Title: Rattus norvegicus Inhibitor of nuclear factor kappa-B kinase subunit alpha (Chuk)

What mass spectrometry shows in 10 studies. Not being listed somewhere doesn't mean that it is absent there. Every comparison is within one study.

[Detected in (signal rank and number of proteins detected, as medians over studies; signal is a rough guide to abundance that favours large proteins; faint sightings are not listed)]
- PC12 cells: no. 2000 of 3900 (1 study)
- prostate: no. 2600 of 3900 (1 study)
- INS-1E cells: no. 4300 of 10000 (1 study)
- kidney tubules: no. 3700 of 5900 (1 study)
- primitive heart tube: no. 4200 of 7100 (1 study)
- kidney: no. 4400 of 7600 (2 studies, 3800 to 5100)
- neurointermediate lobe of pituitary: no. 4500 of 7800 (1 study)
- heart primordium: no. 4400 of 7200 (1 study)
- NR8383 cells: no. 4200 of 6000 (1 study)

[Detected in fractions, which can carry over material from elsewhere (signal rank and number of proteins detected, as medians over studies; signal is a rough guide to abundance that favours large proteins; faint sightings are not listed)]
- INS-1E cells, cytoplasm: no. 1900 of 6800 (1 study)

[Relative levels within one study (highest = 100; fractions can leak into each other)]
- fractions of INS-1E cells: cytoplasm 100, whole 29, nucleus 4, membranes 2

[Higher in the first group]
- rat INS-1E insulinoma cells | thapsigargin 200 nM (24 h) vs untreated | 2.3x (n=2)

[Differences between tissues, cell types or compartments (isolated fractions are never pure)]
- Rattus norvegicus INS-1E cells | cytoplasm vs total lysate | 2.5x higher (n=3)
- Rattus norvegicus INS-1E cells | membrane fraction vs total lysate | 15x lower (n=3)
- Rattus norvegicus INS-1E cells | nucleus vs total lysate | 8.6x lower (n=3)